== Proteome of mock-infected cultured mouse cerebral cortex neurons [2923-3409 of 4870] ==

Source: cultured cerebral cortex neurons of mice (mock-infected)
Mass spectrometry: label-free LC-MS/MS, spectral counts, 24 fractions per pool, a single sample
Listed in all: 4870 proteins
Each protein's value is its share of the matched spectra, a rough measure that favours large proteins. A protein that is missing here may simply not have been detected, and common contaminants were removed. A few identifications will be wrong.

Tcf4 [Q60722]: 65 ppm; Olfm1 [O88998]: 65 ppm; Smug1 [Q6P5C5]: 65 ppm; Rab33a [P97950]: 65 ppm; Gspt2 [Q149F3]: 65 ppm; Scrn2 [Q8VCA8]: 65 ppm; Nt5c3a [Q9D020]: 65 ppm; Cmip [Q9D486]: 65 ppm; Mrps35 [Q8BJZ4]: 65 ppm; Gns [Q8BFR4]: 65 ppm; Arl1 [P61211]: 65 ppm; Stx16 [Q8BVI5]: 65 ppm; Prkdc [P97313]: 65 ppm; Tnrc6c [Q3UHC0]: 65 ppm; Camlg [P49070]: 65 ppm; Acads [Q07417]: 65 ppm; Abhd6 [Q8R2Y0]: 65 ppm; Lmcd1 [Q8VEE1]: 65 ppm.
Tamm41 [Q3TUH1]: 65 ppm; Nit1 [Q8VDK1]: 65 ppm; Creld2 [Q9CYA0]: 65 ppm; Trmt5 [Q9D0C4]: 65 ppm; Mrps34 [Q9JIK9]: 65 ppm; Tbl1x [Q9QXE7]: 65 ppm; Sik3 [Q6P4S6]: 65 ppm; Efhd2 [Q9D8Y0]: 65 ppm; Dmd [P11531]: 65 ppm; Tes [P47226]: 65 ppm; Sncb [Q91ZZ3]: 65 ppm; Cnksr2 [Q80YA9]: 65 ppm; Ubr2 [Q6WKZ8]: 65 ppm; Ndufs4 [Q9CXZ1]: 65 ppm; Scg3 [P47867]: 65 ppm; Tpgs1 [Q99MS8]: 65 ppm; Pcyt2 [Q922E4]: 65 ppm; Arhgap12 [Q8C0D4]: 65 ppm.
Rprd1a [Q8VDS4]: 65 ppm; Exosc6 [Q8BTW3]: 65 ppm; Eef1e1 [Q9D1M4]: 65 ppm; Vps37b [Q8R0J7]: 65 ppm; Mtmr7 [Q9Z2C9]: 65 ppm; Akap5 [D3YVF0]: 65 ppm; Washc1 [Q8VDD8]: 65 ppm; Trmt1l [A2RSY6]: 65 ppm; Tmed2 [Q9R0Q3]: 65 ppm; Ndufs6 [P52503]: 65 ppm; Ndufb6 [Q3UIU2]: 65 ppm; Ppm1f [Q8CGA0]: 65 ppm; Rab4a [P56371]: 65 ppm; Ddi2 [A2ADY9]: 65 ppm; Aars2 [Q14CH7]: 65 ppm; Syap1 [Q9D5V6]: 65 ppm; Iah1 [Q9DB29]: 65 ppm; Dcp1a [Q91YD3]: 65 ppm.
Lrrc8d [Q8BGR2]: 65 ppm; Lamtor2 [Q9JHS3]: 65 ppm; Lhpp [Q9D7I5]: 65 ppm; Lars2 [Q8VDC0]: 65 ppm; Rheb [Q921J2]: 65 ppm; Arhgef1 [Q61210]: 65 ppm; Plxna3 [P70208]: 65 ppm; Ints9 [Q8K114]: 65 ppm; Asl [Q91YI0]: 65 ppm; Mtss1 [Q8R1S4]: 65 ppm; Vps39 [Q8R5L3]: 65 ppm; Hk2 [O08528]: 65 ppm; Rufy1 [Q8BIJ7]: 65 ppm; C2cd2l [Q80X80]: 65 ppm; Ppp1r12b [Q8BG95]: 65 ppm; Dock9 [Q8BIK4]: 65 ppm; Nol6 [Q8R5K4]: 65 ppm; Tmf1 [B9EKI3]: 65 ppm.
Wnk1 [P83741]: 65 ppm; Nck2 [O55033]: 65 ppm; Bacc1 [Q9DCT6]: 65 ppm; Tax1bp1 [Q3UKC1]: 65 ppm; Pdp1 [Q3UV70]: 65 ppm; Ipo13 [Q8K0C1]: 65 ppm; Grin2b [Q01097]: 65 ppm; Cdk1 [P11440]: 65 ppm; Rab3ip [Q68EF0]: 65 ppm; Map3k4 [O08648]: 65 ppm; Ints14 [Q8R3P6]: 65 ppm; Dip2a [Q8BWT5]: 65 ppm; Vps37c [Q8R105]: 65 ppm; Larp4 [Q8BWW4]: 65 ppm; Trmt112 [Q9DCG9]: 65 ppm; Exosc5 [Q9CRA8]: 60 ppm; Pja1 [O55176]: 60 ppm; Rad54l2 [Q99NG0]: 60 ppm.
Akap8l [Q9R0L7]: 60 ppm; Trmt1 [Q3TX08]: 60 ppm; Cpt2 [P52825]: 60 ppm; Dnph1 [Q80VJ3]: 60 ppm; Ttc27 [Q8CD92]: 60 ppm; Capn5 [O08688]: 60 ppm; Slc7a5 [Q9Z127]: 60 ppm; Cpne4 [Q8BLR2]: 60 ppm; Znf609 [Q8BZ47]: 60 ppm; Ncapd3 [Q6ZQK0]: 60 ppm; Ptpn9 [O35239]: 60 ppm; Sugp1 [Q8CH02]: 60 ppm; Reep1 [Q8BGH4]: 60 ppm; Sde2 [Q8K1J5]: 60 ppm; Vps26a [P40336]: 60 ppm; Snf8 [Q9CZ28]: 60 ppm; Alkbh8 [Q80Y20]: 60 ppm; Rap1gap2 [Q5SVL6]: 60 ppm.
Rps6ka3 [P18654]: 60 ppm; Slmap [Q3URD3]: 60 ppm; Gstz1 [Q9WVL0]: 60 ppm; Slc25a51 [Q5HZI9]: 60 ppm; Wdr19 [Q3UGF1]: 60 ppm; Xpo4 [Q9ESJ0]: 60 ppm; Zfyve1 [Q810J8]: 60 ppm; Ctsa [P16675]: 60 ppm; Arl15 [Q8BGR6]: 60 ppm; Rab8a [P55258]: 60 ppm; Ppm1h [Q3UYC0]: 60 ppm; Reps1 [O54916]: 60 ppm; Kif26b [Q7TNC6]: 60 ppm; Hspa13 [Q8BM72]: 60 ppm; Golph3 [Q9CRA5]: 60 ppm; Abcb6 [Q9DC29]: 60 ppm; Lypla1 [P97823]: 60 ppm; Nudt2 [P56380]: 60 ppm.
Dgkz [Q80UP3]: 60 ppm; Hmgn3 [Q9DCB1]: 60 ppm; Ubash3b [Q8BGG7]: 60 ppm; Rac3 [P60764]: 60 ppm; Patl1 [Q3TC46]: 60 ppm; Ccdc124 [Q9D8X2]: 60 ppm; Gtf2b [P62915]: 60 ppm; Rfc4 [Q99J62]: 60 ppm; Cryl1 [Q99KP3]: 60 ppm; Utp18 [Q5SSI6]: 60 ppm; Appl2 [Q8K3G9]: 60 ppm; Tars3 [Q8BLY2]: 60 ppm; Ndufb7 [Q9CR61]: 60 ppm; Isy1 [Q69ZQ2]: 60 ppm; Irf2bp2 [E9Q1P8]: 60 ppm; Custos [Q3UY34]: 60 ppm; Klhl7 [Q8BUL5]: 60 ppm; Wdr43 [Q6ZQL4]: 60 ppm.
Agpat4 [Q8K4X7]: 60 ppm; Nup85 [Q8R480]: 60 ppm; Kbtbd11 [Q8BNW9]: 60 ppm; Phf5a [P83870]: 60 ppm; Znf318 [Q99PP2]: 60 ppm; Cacnb1 [Q8R3Z5]: 60 ppm; Magi3 [Q9EQJ9]: 60 ppm; Lbr [Q3U9G9]: 60 ppm; Pnpla6 [Q3TRM4]: 60 ppm; Pou3f3 [P31361]: 60 ppm; Rpl22l1 [Q9D7S7]: 60 ppm; Vwa5a [Q99KC8]: 60 ppm; Mcat [Q8R3F5]: 60 ppm; Slc39a7 [Q31125]: 60 ppm; Ndc1 [Q8VCB1]: 60 ppm; Nop9 [Q8BMC4]: 60 ppm; Ddx20 [Q9JJY4]: 60 ppm; Ssu72 [Q9CY97]: 60 ppm.
Dnaja3 [Q99M87]: 60 ppm; Mrto4 [Q9D0I8]: 60 ppm; Timm10 [P62073]: 60 ppm; Ublcp1 [Q8BGR9]: 60 ppm; Ncoa2 [Q61026]: 60 ppm; Znf608 [Q56A10]: 60 ppm; Uqcrh [P99028]: 60 ppm; Anks1a [P59672]: 60 ppm; Prmt7 [Q922X9]: 60 ppm; Nek9 [Q8K1R7]: 60 ppm; Gtf3c2 [Q8BL74]: 60 ppm; Cwc22 [Q8C5N3]: 60 ppm; Pcdh8 [Q7TSK3]: 60 ppm; Rpp30 [O88796]: 60 ppm; Pakap [O54931]: 60 ppm; Parg [O88622]: 60 ppm; Brat1 [Q8C3R1]: 60 ppm; Rasgrp2 [Q9QUG9]: 60 ppm.
Mblac2 [Q8BL86]: 60 ppm; Mtfr1l [Q9CWE0]: 60 ppm; Carhsp1 [Q9CR86]: 60 ppm; Ppp2r2b/Ppp2r2d/Ppp2r2c [Q6ZWR4]: 60 ppm; Rwdd1 [Q9CQK7]: 60 ppm; Dpp9 [Q8BVG4]: 60 ppm; Ncbp2 [Q9CQ49]: 60 ppm; Ppp1r12c [Q3UMT1]: 60 ppm; Phf20l1 [Q8CCJ9]: 60 ppm; Dnajb6 [O54946]: 60 ppm; Ctu2 [Q3U308]: 60 ppm; Stmn4 [P63042]: 60 ppm; Wwp2 [Q9DBH0]: 60 ppm; Wnk3 [Q80XP9]: 60 ppm; Rexo2 [Q9D8S4]: 60 ppm; Fbxl16 [A2RT62]: 60 ppm; Gcdh [Q60759]: 60 ppm; Elmod1 [Q3V1U8]: 60 ppm.
Atp5f1e [P56382]: 60 ppm; Cenpc [P49452]: 60 ppm; Ppih [Q9D868]: 60 ppm; Blvra [Q9CY64]: 60 ppm; Ndrg4 [Q8BTG7]: 60 ppm; Hmga1 [P17095]: 60 ppm; Mest [Q07646]: 60 ppm; Slit1 [Q80TR4]: 60 ppm; Gpkow [Q56A08]: 60 ppm; Met [P16056]: 60 ppm; Tasor [Q69ZR9]: 60 ppm; Edf1 [Q9JMG1]: 60 ppm; Nfx1 [B1AY10]: 60 ppm; Kif3c [O35066]: 60 ppm; Cdk12 [Q14AX6]: 60 ppm; Flad1 [Q8R123]: 60 ppm; Srek1 [Q8BZX4]: 60 ppm; Txndc17 [Q9CQM5]: 60 ppm.
Hsbp1 [Q9CQZ1]: 60 ppm; Kmt2d [Q6PDK2]: 56 ppm; Dmxl1 [Q6PNC0]: 56 ppm; Map4k3 [Q99JP0]: 56 ppm; Urb1 [Q571H0]: 56 ppm; Cyb5r1 [Q9DB73]: 56 ppm; Vangl2 [Q91ZD4]: 56 ppm; Nfu1 [Q9QZ23]: 56 ppm; Ntmt1 [Q8R2U4]: 56 ppm; Kctd5 [Q8VC57]: 56 ppm; N4bp1 [Q6A037]: 56 ppm; Mex3d [Q3UE17]: 56 ppm; Med25 [Q8VCB2]: 56 ppm; Lsm14a [Q8K2F8]: 56 ppm; Llph [Q9D945]: 56 ppm; Akr1e2 [Q9DCT1]: 56 ppm; Plcb3 [P51432]: 56 ppm; Ass1 [P16460]: 56 ppm.
Mb21d2 [Q8C525]: 56 ppm; Sdf4 [Q61112]: 56 ppm; Limk1 [P53668]: 56 ppm; Slc30a9 [Q5IRJ6]: 56 ppm; Nlgn3 [Q8BYM5]: 56 ppm; Ift22 [Q9DAI2]: 56 ppm; Ntan1 [Q64311]: 56 ppm; Eif2d [Q61211]: 56 ppm; Fech [P22315]: 56 ppm; Polr2c [P97760]: 56 ppm; Bri3bp [Q8BXV2]: 56 ppm; Spire1 [Q52KF3]: 56 ppm; Celf3 [Q8CIN6]: 56 ppm; Vipas39 [Q8BGQ1]: 56 ppm; Pwp2 [Q8BU03]: 56 ppm; Serpinb6 [Q60854]: 56 ppm; Smyd3 [Q9CWR2]: 56 ppm; Rab8b [P61028]: 56 ppm.
Extl3 [Q9WVL6]: 56 ppm; Tbck [Q8BM85]: 56 ppm; Taco1 [Q8K0Z7]: 56 ppm; Sh2b1 [Q91ZM2]: 56 ppm; Rbm33 [Q9CXK9]: 56 ppm; Sod1 [P08228]: 56 ppm; Rgs12 [Q8CGE9]: 56 ppm; Cpne3 [Q8BT60]: 56 ppm; Sh3gl3 [Q62421]: 56 ppm; Mrpl11 [Q9CQF0]: 56 ppm; Rph3a [P47708]: 56 ppm; Ddx56 [Q9D0R4]: 56 ppm; R3hdm2 [Q80TM6]: 56 ppm; Pnp [P23492]: 56 ppm; Ufl1 [Q8CCJ3]: 56 ppm; Dpp8 [Q80YA7]: 56 ppm; Cyth3 [O08967]: 56 ppm; Pacs2 [Q3V3Q7]: 56 ppm.
Arih2 [Q9Z1K6]: 56 ppm; Rraga/Rragb [Q80X95]: 56 ppm; Sphk2 [Q9JIA7]: 56 ppm; Taf1 [Q80UV9]: 56 ppm; Tprkb [Q8QZZ7]: 56 ppm; Kif15 [Q6P9L6]: 56 ppm; Pxn [Q8VI36]: 56 ppm; Numbl [O08919]: 56 ppm; Wwc1 [Q5SXA9]: 56 ppm; Ndufc2 [Q9CQ54]: 56 ppm; Zmynd11 [Q8R5C8]: 56 ppm; Exosc2 [Q8VBV3]: 56 ppm; Tmem209 [Q8BRG8]: 56 ppm; Mrpl58 [Q8R035]: 56 ppm; Ddt [O35215]: 56 ppm; Lamp2 [P17047]: 56 ppm; Arl8b [Q9CQW2]: 56 ppm; Hexim1 [Q8R409]: 56 ppm.
Hs1bp3 [Q3TC93]: 56 ppm; Dync2i2 [Q5U4F6]: 56 ppm; Msto1 [Q2YDW2]: 56 ppm; Robo2 [Q7TPD3]: 56 ppm; Nceh1 [Q8BLF1]: 56 ppm; Nr2c2 [P49117]: 56 ppm; Rictor [Q6QI06]: 56 ppm; Mrps15 [Q9DC71]: 56 ppm; Reln [Q60841]: 56 ppm; Ptpn2 [Q06180]: 56 ppm; Rabl6 [Q5U3K5]: 56 ppm; Noc2l [Q9WV70]: 56 ppm; Tlk2 [O55047]: 56 ppm; Jpt2 [Q6PGH2]: 56 ppm; Agpat3 [Q9D517]: 56 ppm; Asf1a [Q9CQE6]: 56 ppm; Klc4 [Q9DBS5]: 56 ppm; Trim35 [Q8C006]: 56 ppm.
Myo9b [Q9QY06]: 56 ppm; Cstb [Q62426]: 56 ppm; Q3UE31 (Uncharacterized protein KIAA0930 homolog): 56 ppm; Glrx5 [Q80Y14]: 56 ppm; Mapk7 [Q9WVS8]: 56 ppm; Iqcb1 [Q8BP00]: 56 ppm; Camk4 [P08414]: 56 ppm; Pola1 [P33609]: 56 ppm; Cox15 [Q8BJ03]: 56 ppm; Arb2a [Q3TNH5]: 56 ppm; Med15 [Q924H2]: 56 ppm; Ubxn4 [Q8VCH8]: 56 ppm; Tbcc [Q8VCN9]: 56 ppm; Ppp2r5a [Q6PD03]: 56 ppm; Chd9 [Q8BYH8]: 56 ppm; Megf8 [P60882]: 56 ppm; Aida [Q8C4Q6]: 56 ppm; Rnaseh2b [Q80ZV0]: 56 ppm.
Med4 [Q9CQA5]: 56 ppm; Zfta [Q4VA45]: 56 ppm; Yju2 [Q9D6J3]: 56 ppm; Ap3s1 [Q9DCR2]: 56 ppm; Nucks1 [Q80XU3]: 56 ppm; Auh [Q9JLZ3]: 56 ppm; Rassf2/Rassf4 [Q8BMS9]: 56 ppm; Lims1 [Q99JW4]: 56 ppm; Clcn4 [Q61418]: 56 ppm; Cds2 [Q99L43]: 56 ppm; Odr4 [Q4PJX1]: 56 ppm; Csrp2 [P97314]: 56 ppm; CYHR1_MOUSE (Cysteine and histidine-rich protein 1): 56 ppm; Pkp4 [Q68FH0]: 56 ppm; Emc3 [Q99KI3]: 56 ppm; Srebf2 [Q3U1N2]: 56 ppm; Stx5 [Q8K1E0]: 56 ppm; Stxbp5 [Q8K400]: 56 ppm.
Ercc2 [O08811]: 56 ppm; Ergic3 [Q9CQE7]: 56 ppm; Uros [P51163]: 56 ppm; Exosc7 [Q9D0M0]: 56 ppm; Pofut2 [Q8VHI3]: 56 ppm; Lgmn [O89017]: 56 ppm; Hs2st1 [Q8R3H7]: 56 ppm; Atp6v1g2 [Q9WTT4]: 56 ppm; Mrps2 [Q924T2]: 56 ppm; Alg1 [Q921Q3]: 56 ppm; Adarb1 [Q91ZS8]: 56 ppm; Capn7 [Q9R1S8]: 56 ppm; Apbb1 [Q9QXJ1]: 56 ppm; Trmt2a [Q8BNV1]: 56 ppm; Crym [O54983]: 56 ppm; Lcp1 [Q61233]: 56 ppm; Wipi2 [Q80W47]: 56 ppm; Emsy [Q8BMB0]: 56 ppm.
Nol8 [Q3UHX0]: 56 ppm; Ehd3 [Q9QXY6]: 56 ppm; Mphosph8 [Q3TYA6]: 56 ppm; Dcc [P70211]: 56 ppm; Pigk [Q9CXY9]: 56 ppm; Copz1 [P61924]: 56 ppm; Kiaa1549 [Q68FD9]: 56 ppm; Mrpl53 [Q9D1H8]: 56 ppm; M6pr [P24668]: 56 ppm; Telo2 [Q9DC40]: 56 ppm; Gmpr2 [Q99L27]: 56 ppm; Xpo6 [Q924Z6]: 56 ppm; Vps4b [P46467]: 56 ppm; Cstf2t [Q8C7E9]: 56 ppm; Atf2 [P16951]: 56 ppm; Rab33b [O35963]: 52 ppm; Rfx3 [P48381]: 52 ppm; Csnk1a1 [Q8BK63]: 52 ppm.
Q80X32 (UPF0461 protein C5orf24 homolog): 52 ppm; Brcc3 [P46737]: 52 ppm; Pcyox1l [Q8C7K6]: 52 ppm; Arrb2 [Q91YI4]: 52 ppm; Tbcel [Q8C5W3]: 52 ppm; Cep41 [Q99NF3]: 52 ppm; Pnisr [A2AJT4]: 52 ppm; Pdk3 [Q922H2]: 52 ppm; Mast4 [Q811L6]: 52 ppm; Gclm [O09172]: 52 ppm; Phlpp1 [Q8CHE4]: 52 ppm; Tusc3 [Q8BTV1]: 52 ppm; Mical1 [Q8VDP3]: 52 ppm; Als2 [Q920R0]: 52 ppm; Morf4l2 [Q9R0Q4]: 52 ppm; Arfip2 [Q8K221]: 52 ppm; Arhgap39 [P59281]: 52 ppm; Fadd [Q61160]: 52 ppm.
Ptma [P26350]: 52 ppm; Aatf [Q9JKX4]: 52 ppm; Grwd1 [Q810D6]: 52 ppm; Rap2b [P61226]: 52 ppm; Ufm1 [P61961]: 52 ppm; Dars2 [Q8BIP0]: 52 ppm; Mef2a/Mef2c/Mef2d [Q60929]: 52 ppm; Fnbp4 [Q6ZQ03]: 52 ppm; Rsbn1 [Q80T69]: 52 ppm; Diras2 [Q5PR73]: 52 ppm; Pcnt [P48725]: 52 ppm; Mettl13 [Q91YR5]: 52 ppm; Cep97 [Q9CZ62]: 52 ppm; Hax1 [O35387]: 52 ppm; Keap1 [Q9Z2X8]: 52 ppm; Klhl11 [Q8CE33]: 52 ppm; Acbd6 [Q9D061]: 52 ppm; Ndufa2 [Q9CQ75]: 52 ppm.
Polr1a [O35134]: 52 ppm; Ero1a [Q8R180]: 52 ppm; Sanbr [Q68FF0]: 52 ppm; Rrm2 [P11157]: 52 ppm; Lin7a [Q8JZS0]: 52 ppm; Fer [P70451]: 52 ppm; Fmn2 [Q9JL04]: 52 ppm; Palmd [Q9JHU2]: 52 ppm; Smg8 [Q8VE18]: 52 ppm; Scaf1 [Q5U4C3]: 52 ppm; Pofut1 [Q91ZW2]: 52 ppm; Phldb1 [Q6PDH0]: 52 ppm; Cggbp1 [Q8BHG9]: 52 ppm; Ephx1 [Q9D379]: 52 ppm; Tub [P50586]: 52 ppm; Pisd [Q8BSF4]: 52 ppm; Smc5 [Q8CG46]: 52 ppm; Timm17b [Q9Z0V7]: 52 ppm.
Lamb2 [Q61292]: 52 ppm; Hmox1 [P14901]: 52 ppm; Lin7c [O88952]: 52 ppm; Lipe [P54310]: 52 ppm; Mtif2 [Q91YJ5]: 52 ppm; Homer3 [Q99JP6]: 52 ppm; Lnpep [Q8C129]: 52 ppm; Gng3 [P63216]: 52 ppm; Mrpl28 [Q9D1B9]: 52 ppm; Lrrc7 [Q80TE7]: 52 ppm; Rbm19 [Q8R3C6]: 52 ppm; Lmo3/Lmo1 [Q8BZL8]: 52 ppm; Kdm2a [P59997]: 52 ppm; Trappc10 [Q3TLI0]: 52 ppm; Exosc3 [Q7TQK4]: 52 ppm; Ube2q1 [Q7TSS2]: 52 ppm; Them4 [Q3UUI3]: 52 ppm; Eml2 [Q7TNG5]: 52 ppm.
Atr [Q9JKK8]: 52 ppm; Amotl2 [Q8K371]: 52 ppm; Lrrfip1 [Q3UZ39]: 52 ppm; Surf6 [P70279]: 52 ppm; Pbk [Q9JJ78]: 52 ppm; Mgrn1 [Q9D074]: 52 ppm; Bphl [Q8R164]: 52 ppm; Ppp2r2c [Q8BG02]: 52 ppm; Ccdc127 [Q3TC33]: 52 ppm; Uap1l1 [Q3TW96]: 52 ppm; Prxl2b [Q9DB60]: 52 ppm; Chid1 [Q922Q9]: 52 ppm; Isca2 [Q9DCB8]: 52 ppm; Rock1 [P70335]: 52 ppm; Dr1 [Q91WV0]: 52 ppm; Taf5l [Q91WQ5]: 52 ppm; Shank1 [D3YZU1]: 52 ppm; Tbc1d14 [Q8CGA2]: 52 ppm.
Unc13a [Q4KUS2]: 52 ppm; Dpf2 [Q61103]: 52 ppm; Wdtc1 [Q80ZK9]: 52 ppm; Pbdc1 [Q9D0B6]: 52 ppm; Ndufb4 [Q9CQC7]: 52 ppm; Vps9d1 [Q8C190]: 52 ppm; Tmx3 [Q8BXZ1]: 52 ppm; Igf1r [Q60751]: 52 ppm; Mib1 [Q80SY4]: 52 ppm; Crlf3 [Q9Z2L7]: 52 ppm; Lamtor3 [O88653]: 52 ppm; Ddx47 [Q9CWX9]: 52 ppm; Apoe [P08226]: 52 ppm; Stk25 [Q9Z2W1]: 52 ppm; Ankrd13a [Q80UP5]: 52 ppm; Crat [P47934]: 52 ppm; Vezt [Q3ZK22]: 52 ppm; Coasy [Q9DBL7]: 52 ppm.
Mrpl45 [Q9D0Q7]: 52 ppm.